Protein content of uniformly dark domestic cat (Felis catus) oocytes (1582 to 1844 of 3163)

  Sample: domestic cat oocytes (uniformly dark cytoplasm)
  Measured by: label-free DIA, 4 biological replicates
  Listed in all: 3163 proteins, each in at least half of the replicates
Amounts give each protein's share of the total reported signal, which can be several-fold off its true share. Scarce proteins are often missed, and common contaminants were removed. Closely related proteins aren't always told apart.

rank	gene	protein	abundance (ppm)	seen_in
1582	SACM1L	Phosphatidylinositol-3-phosphatase SAC1	29	4/4
1583	PSME2	Proteasome activator complex subunit 2	29	4/4
1584	TKFC	Triokinase/FMN cyclase	29	4/4
1585	GNL1	Guanine nucleotide-binding protein-like 1	29	4/4
1586	ENDOD1	Endonuclease domain containing 1	29	4/4
1587	DPP3	Dipeptidyl peptidase 3	29	4/4
1588	CLGN	Calmegin	29	4/4
1589	TECR	Very-long-chain enoyl-CoA reductase	28	2/4
1590	S100A13	Protein S100-A13	28	2/4
1591	HRG	Histidine-rich glycoprotein	28	3/4
1592	PDE6D	Retinal rod rhodopsin-sensitive cGMP 3',5'-cyclic phosphodiesterase subunit delta	28	4/4
1593	TOMM40	Translocase of outer mitochondrial membrane 40	28	4/4
1594	LGALS9	Galectin	28	4/4
1595	SNRPC	U1 small nuclear ribonucleoprotein C	28	3/4
1596	SLC25A22	Mitochondrial glutamate carrier 1	28	4/4
1597	TNKS1BP1	FACT complex subunit SSRP1	28	4/4
1598	SLC16A1	Monocarboxylate transporter 1	28	4/4
1599	FAM162A	Protein FAM162A	28	4/4
1600	NEDD4L	E3 ubiquitin-protein ligase	28	4/4
1601	ATP6AP2	Renin receptor	28	4/4
1602	NT5C1B	Retinol dehydrogenase 14	28	4/4
1603	SIRT3	Sirtuin 3	28	4/4
1604	EIF3D	Eukaryotic translation initiation factor 3 subunit D	28	4/4
1605	P4HA1	Prolyl 4-hydroxylase subunit alpha-1	28	4/4
1606	MCCC2	Methylcrotonoyl-CoA carboxylase beta chain, mitochondrial	28	4/4
1607	SMU1	WD40 repeat-containing protein SMU1	28	4/4
1608	CCDC25	Coiled-coil domain-containing protein 25	28	4/4
1609	LARS1	Leucine--tRNA ligase, cytoplasmic	27	4/4
1610	DNAJC7	DnaJ homolog subfamily C member 7	27	4/4
1611	NR1I3	Nuclear receptor subfamily 1 group I member 3	27	4/4
1612	RNPS1	RNA-binding protein with serine-rich domain 1	27	4/4
1613	PPP1CA	Serine/threonine-protein phosphatase	27	4/4
1614	ATAD3A	ATPase family AAA domain containing 3A	27	4/4
1615	ANK2	Ankyrin 2	27	4/4
1616	S100B	Protein S100	27	4/4
1617	ARL1	ADP-ribosylation factor-like protein 1	27	4/4
1618	ADPGK	ADP dependent glucokinase	27	4/4
1619	MPST	Sulfurtransferase	27	4/4
1620	PFKM	ATP-dependent 6-phosphofructokinase	27	4/4
1621	THBS1	Thrombospondin-1	27	4/4
1622	FABP6	Fatty acid binding protein 6	27	3/4
1623	DHX15	ATP-dependent RNA helicase DHX15	27	4/4
1624	MAN2C1	Alpha-mannosidase 2C1	27	4/4
1625	CUL1	Cullin-1	27	4/4
1626	SEC31A	Protein transport protein Sec31A	27	4/4
1627	BCKDHA	2-oxoisovalerate dehydrogenase subunit alpha	27	4/4
1628	PGM5	Phosphoglucomutase 5	27	2/4
1629	RPL30	Large ribosomal subunit protein eL30	27	4/4
1630	TTC1	Tetratricopeptide repeat protein 1	27	4/4
1631	OGDHL	2-oxoglutarate dehydrogenase-like, mitochondrial	27	4/4
1632	GNAI1	Guanine nucleotide-binding protein G(i) subunit alpha-1	27	4/4
1633	EIF2S1	Eukaryotic translation initiation factor 2 subunit 1	27	4/4
1634	SUGP2	SURP and G-patch domain containing 2	27	4/4
1635	SLC7A6	Y+L amino acid transporter 2	26	4/4
1636	SRPRB	Signal recognition particle receptor subunit beta	26	4/4
1637	ERMP1	Endoplasmic reticulum metallopeptidase 1	26	4/4
1638	RPL18A	Large ribosomal subunit protein eL20	26	4/4
1639	ATP6V1H	V-type proton ATPase subunit H	26	4/4
1640	SPO11	Rae1 protein homolog	26	4/4
1641	PLBD2	Phospholipase B-like	26	4/4
1642	LOC100144393	Lipocalin/cytosolic fatty-acid binding domain-containing protein	26	4/4
1643	QARS1	Glutamine--tRNA ligase	26	4/4
1644	GK	glycerol kinase	26	4/4
1645	MAN2B1	Lysosomal alpha-mannosidase	26	4/4
1646	SERPINB10	Serpin B10	26	4/4
1647	LSS	Terpene cyclase/mutase family member	26	4/4
1648	FN1	Fibronectin	26	4/4
1649	EML4	Echinoderm microtubule-associated protein-like 4	26	4/4
1650	PREP	Prolyl endopeptidase	26	4/4
1651	PRKAR1A	cAMP-dependent protein kinase type I-alpha regulatory subunit	26	4/4
1652	FN3KRP	protein-ribulosamine 3-kinase	26	4/4
1653	MYH11	Myosin-11	26	4/4
1654	CBX5	Chromobox 5	26	2/4
1655	LRP1	Prolow-density lipoprotein receptor-related protein 1	26	4/4
1656	AP1M1	AP-1 complex subunit mu-1	26	4/4
1657	NARS2	Asparaginyl-tRNA synthetase	26	4/4
1658	DBN1	Drebrin	26	4/4
1659	NT5C2	Cytosolic purine 5'-nucleotidase	25	4/4
1660	KIF2C	Kinesin-like protein	25	4/4
1661	CTBP1	C-terminal-binding protein 1	25	4/4
1662	MYO5A	Unconventional myosin-Va	25	4/4
1663	AK1	Adenylate kinase isoenzyme 1	25	4/4
1664	SPNS1	Eukaryotic translation initiation factor 3 subunit C	25	4/4
1665	CD82	Tetraspanin	25	4/4
1666	ATP2B4	Calcium-transporting ATPase	25	4/4
1667	IARS1	Isoleucine--tRNA ligase, cytoplasmic	25	4/4
1668	KRT7	Keratin, type II cytoskeletal 7	25	4/4
1669	NDUFS5	NADH dehydrogenase [ubiquinone] iron-sulfur protein 5	25	4/4
1670	LOC101083114	glutathione transferase	25	2/4
1671	DBNL	Drebrin-like protein	25	4/4
1672	GNG10	Guanine nucleotide-binding protein subunit gamma	25	4/4
1673	EMC8	ER membrane protein complex subunit 8	25	4/4
1674	SURF1	SURF1-like protein	25	4/4
1675	CPT1A	Carnitine O-palmitoyltransferase 1, muscle isoform	24	4/4
1676	AGPS	Alkylglycerone-phosphate synthase	24	4/4
1677	CC2H3orf52	Chromosome C2 C3orf52 homolog	24	4/4
1678	STAT1	Signal transducer and activator of transcription	24	4/4
1679	NMRAL1	NmrA-like family domain-containing protein 1	24	4/4
1680	GTF2I	General transcription factor II-I	24	4/4
1681	IMPA1	Inositol-1-monophosphatase	24	3/4
1682	EIPR1	EARP and GARP complex-interacting protein 1	24	4/4
1683	CAPNS1	Calpain small subunit 1	24	3/4
1684	CRMP1	Dihydropyrimidinase-related protein 1	24	3/4
1685	GRSF1	G-rich sequence factor 1	24	4/4
1686	DNM2	Dynamin-2	24	4/4
1687	SEC23IP	SEC23-interacting protein	24	4/4
1688	TTC19	Tetratricopeptide repeat protein 19, mitochondrial	24	4/4
1689	PEA15	Astrocytic phosphoprotein PEA-15	24	4/4
1690	GOLGB1	Golgin B1	24	4/4
1691	B3GAT3	Galactosylgalactosylxylosylprotein 3-beta-glucuronosyltransferase	24	4/4
1692	SF3B2	Splicing factor 3b subunit 2	24	4/4
1693	UBA5	Ubiquitin-like modifier-activating enzyme 5	24	4/4
1694	MYO1C	Unconventional myosin-Ic	24	4/4
1695	RPS5	Small ribosomal subunit protein uS7	24	4/4
1696	USP11	Ubiquitin carboxyl-terminal hydrolase	24	4/4
1697	DNAJB6	DnaJ heat shock protein family (Hsp40) member B6	24	4/4
1698	CCAR1	Cell division cycle and apoptosis regulator 1	24	4/4
1699	MRC2	C-type mannose receptor 2	24	4/4
1700	CTSA	Carboxypeptidase	24	3/4
1701	SMAP1	Small ArfGAP 1	24	4/4
1702	FBXO2	F-box protein 2	24	4/4
1703	LUC7L2	RNA-binding protein Luc7-like	24	4/4
1704	PSMD10	Proteasome 26S subunit, non-ATPase 10	23	4/4
1705	SGTA	Small glutamine-rich tetratricopeptide repeat-containing protein alpha	23	4/4
1706	ERO1B	Endoplasmic reticulum oxidoreductase 1 beta	23	4/4
1707	ME3	Malic enzyme	23	4/4
1708	LRRC47	Leucine-rich repeat-containing protein 47	23	4/4
1709	SAMHD1	Deoxynucleoside triphosphate triphosphohydrolase SAMHD1	23	4/4
1710	EIF6	Eukaryotic translation initiation factor 6	23	3/4
1711	EEA1	Early endosome antigen 1	23	4/4
1712	XRCC5	X-ray repair cross-complementing protein 5	23	4/4
1713	KIF5B	Kinesin-like protein	23	4/4
1714	RTN4	Reticulon	23	4/4
1715	MOCS2	Molybdopterin synthase catalytic subunit	23	4/4
1716	MAPK3	Mitogen-activated protein kinase	23	4/4
1717	HEBP1	Heme-binding protein 1	23	4/4
1718	BUB3	Mitotic checkpoint protein BUB3	23	4/4
1719	NSDHL	Sterol-4-alpha-carboxylate 3-dehydrogenase, decarboxylating	23	4/4
1720	ITPR3	Inositol 1,4,5-trisphosphate receptor	23	4/4
1721	LEMD2	LEM domain-containing protein 2	23	4/4
1722	RAB8B	small monomeric GTPase	23	4/4
1723	ERO1A	ERO1-like protein alpha	23	4/4
1724	G3BP1	Ras GTPase-activating protein-binding protein 1	23	4/4
1725	ISCU	Iron-sulfur cluster assembly enzyme ISCU	23	4/4
1726	PLD3	5'-3' exonuclease PLD3	23	4/4
1727	ACOT11	Acyl-coenzyme A thioesterase 11	23	4/4
1728	SF3B4	Splicing factor 3B subunit 4	23	4/4
1729	TMEM43	Transmembrane protein 43	22	4/4
1730	NLRP9	NLR family pyrin domain containing 9	22	4/4
1731	CRAT	Carnitine O-acetyltransferase	22	4/4
1732	EXOG	Nuclease EXOG, mitochondrial	22	4/4
1733	RDH10	Retinol dehydrogenase 10	22	3/4
1734	AMH	Muellerian-inhibiting factor	22	3/4
1735	FSD1	Fibronectin type III and SPRY domain-containing protein 1	22	4/4
1736	COPS5	COP9 signalosome complex subunit 5	22	4/4
1737	ERLIN1	Erlin	22	4/4
1738	SLC25A12	Solute carrier family 25 member 12	22	4/4
1739	COQ7	5-demethoxyubiquinone hydroxylase, mitochondrial	22	4/4
1740	MYO5B	Myosin VB	22	4/4
1741	FARSB	Phenylalanine--tRNA ligase beta subunit	22	4/4
1742	YBX1	Y-box binding protein 1	22	3/4
1743	PLXNB2	Plexin-B2	22	4/4
1744	SAFB2	Scaffold attachment factor B2	22	4/4
1745	CRP	Pentraxin family member	22	4/4
1746	QSOX2	Sulfhydryl oxidase	22	4/4
1747	PCMTD1	Protein-L-isoaspartate O-methyltransferase domain-containing protein 1	22	4/4
1748	SART3	Squamous cell carcinoma antigen recognized by T-cells 3	22	3/4
1749	RBM39	RNA-binding protein 39	22	4/4
1750	BAK1	BCL2 antagonist/killer 1	22	4/4
1751	DEK	Protein DEK	22	3/4
1752	PIWIL2	Piwi-like protein 2	22	4/4
1753	RAP1GDS1	Rap1 GTPase-GDP dissociation stimulator 1	22	4/4
1754	SIDT2	Transgelin	22	4/4
1755	CHMP3	Charged multivesicular body protein 3	22	4/4
1756	TTC5	Tetratricopeptide repeat protein 5	22	4/4
1757	TMEM126A	Transmembrane protein 126A	22	4/4
1758	TESC	Calcineurin B homologous protein 3	22	4/4
1759	RFC4	Replication factor C subunit 4	22	4/4
1760	ATPAF1	ATP synthase mitochondrial F1 complex assembly factor 1	22	4/4
1761	TPM2	Tropomyosin 2	22	3/4
1762	APOC1	Apolipoprotein C-I	22	4/4
1763	CLCC1	Chloride channel CLIC-like protein 1	22	4/4
1764	HDLBP	Vigilin	22	4/4
1765	RPL13A	Large ribosomal subunit protein uL13	21	2/4
1766	TOP1	DNA topoisomerase I	21	4/4
1767	UBQLN1	Ubiquilin 1	21	4/4
1768	TRAPPC5	Trafficking protein particle complex subunit 5	21	4/4
1769	H1-8	Histone H1.8	21	4/4
1770	PLPBP	Pyridoxal phosphate homeostasis protein	21	4/4
1771	STXBP3	Syntaxin-binding protein 3	21	4/4
1772	PRKAB1	5'-AMP-activated protein kinase subunit beta-1	21	2/4
1773	ANO10	Anoctamin	21	4/4
1774	CAPZA2	F-actin-capping protein subunit alpha-2	21	4/4
1775	FAF2	FAS-associated factor 2	21	4/4
1776	USP14	Ubiquitin carboxyl-terminal hydrolase	21	4/4
1777	SNX9	Sorting nexin	21	4/4
1778	MRPL58	Large ribosomal subunit protein mL62	21	4/4
1779	BAG6	Large proline-rich protein BAG6	21	4/4
1780	GOLM1	Golgi membrane protein 1	21	3/4
1781	FMR1NB	FMR1 neighbor	21	4/4
1782	YARS1	Tyrosine--tRNA ligase	21	4/4
1783	TRNT1	CCA tRNA nucleotidyltransferase 1, mitochondrial	21	4/4
1784	MTFR1	Mitochondrial fission regulator	21	4/4
1785	STAU1	Double-stranded RNA-binding protein Staufen homolog 1	21	4/4
1786	RAD23B	UV excision repair protein RAD23	21	4/4
1787	SRM	Spermidine synthase	21	4/4
1788	HBS1L	HBS1-like protein	21	4/4
1789	SCARB2	Scavenger receptor class B member 2	21	4/4
1790	NAALAD2	N-acetylated-alpha-linked acidic dipeptidase 2	21	3/4
1791	DDRGK1	DDRGK domain-containing protein 1	21	4/4
1792	PHPT1	14 kDa phosphohistidine phosphatase	21	4/4
1793	ALDH3A2	Aldehyde dehydrogenase	20	4/4
1794	ANGPTL6	Angiopoietin like 6	20	3/4
1795	CAPG	Macrophage-capping protein	20	3/4
1796	STX18	Syntaxin-18	20	4/4
1797	PPIH	Peptidyl-prolyl cis-trans isomerase	20	3/4
1798	ARHGAP10	Rho GTPase-activating protein 10	20	4/4
1799	UBE2K	Ubiquitin-conjugating enzyme E2 K	20	4/4
1800	EIF4G1	Eukaryotic translation initiation factor 4 gamma 1	20	4/4
1801	RANBP2	E3 SUMO-protein ligase RanBP2	20	4/4
1802	RPRD1B	Regulation of nuclear pre-mRNA domain-containing protein	20	4/4
1803	TBC1D15	TBC1 domain family member 15	20	4/4
1804	CCDC22	Coiled-coil domain-containing protein 22	20	4/4
1805	COPS7A	COP9 signalosome subunit 7A	20	4/4
1806	SMAD2	Mothers against decapentaplegic homolog	20	3/4
1807	GRB2	Growth factor receptor-bound protein 2	20	3/4
1808	CA2	Carbonic anhydrase	20	4/4
1809	SLC12A2	Solute carrier family 12 member 2	20	4/4
1810	CYP11A1	Cholesterol side-chain cleavage enzyme, mitochondrial	20	3/4
1811	SCPEP1	Carboxypeptidase	20	4/4
1812	ITPA	Inosine triphosphate pyrophosphatase	20	4/4
1813	SRRT	Serrate RNA effector molecule homolog	20	4/4
1814	CAPN1	Calpain-1 catalytic subunit	20	4/4
1815	IMPDH2	Inosine-5'-monophosphate dehydrogenase	20	4/4
1816	PEX13	Peroxisomal membrane protein PEX13	20	4/4
1817	STK24	Serine/threonine-protein kinase 24	20	4/4
1818	PGS1	CDP-diacylglycerol--glycerol-3-phosphate 3-phosphatidyltransferase	19	4/4
1819	PEX3	Peroxisomal biogenesis factor 3	19	4/4
1820	THRAP3	Thyroid hormone receptor associated protein 3	19	3/4
1821	MTMR14	Myotubularin related protein 14	19	4/4
1822	HNRNPUL1	Heteroous nuclear ribonucleoprotein U like 1	19	4/4
1823	PRRC1	Protein PRRC1	19	4/4
1824	MECR	Enoyl-[acyl-carrier-protein] reductase, mitochondrial	19	4/4
1825	NSUN6	NOP2/Sun RNA methyltransferase 6	19	4/4
1826	SEPHS1	Selenide, water dikinase 1	19	3/4
1827	SOAT1	O-acyltransferase	19	4/4
1828	TDP1	Tyrosyl-DNA phosphodiesterase 1	19	4/4
1829	SYTL4	Synaptotagmin-like protein 4	19	4/4
1830	ACSS1	Acetyl-coenzyme A synthetase	19	4/4
1831	SCRN2	Secernin-2	19	4/4
1832	UBAC2	Ubiquitin-associated domain-containing protein 2	19	4/4
1833	ARG1	Arginase	19	3/4
1834	CTPS1	CTP synthase	19	4/4
1835	SNX8	Sorting nexin 8	19	4/4
1836	SEPTIN9	Septin 9	19	4/4
1837	HSDL2	Hydroxysteroid dehydrogenase-like protein 2	19	4/4
1838	COL14A1	Collagen alpha-1(XIV) chain	19	4/4
1839	SWAP70	Switch-associated protein 70	19	4/4
1840	GLG1	Golgi apparatus protein 1	19	4/4
1841	SPTAN1	Spectrin alpha chain, non-erythrocytic 1	19	4/4
1842	HACD3	Very-long-chain (3R)-3-hydroxyacyl-CoA dehydratase	19	3/4
1843	MOSPD2	Motile sperm domain-containing protein 2	19	4/4
1844	COPS6	COP9 signalosome complex subunit 6	19	4/4